Glycine max LOC100793289 – Endoglucanase

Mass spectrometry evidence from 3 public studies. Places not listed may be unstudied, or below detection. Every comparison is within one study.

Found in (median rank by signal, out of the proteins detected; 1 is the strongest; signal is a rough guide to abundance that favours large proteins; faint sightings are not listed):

  radicle — rank 1200 of 3100 (1 study)
  alternative protein food — rank 1900 of 4300 (1 study)
  root — rank 2600 of 5500 (1 study)

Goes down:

  50 mM CaCl2 vs water, in radicles of germinating soybean seeds: 2.3x (n=3)
  flooding (2 days) vs non-flooded, in wild type, in roots including hypocotyl of 4-day-old soybean seedlings, cultivar Enrei: 6x (n=3)
  flooding (2 days) vs non-flooded, in mutant line, in roots including hypocotyl of 4-day-old soybean seedlings, flooding-tolerant mutant line: 4.9x (n=3)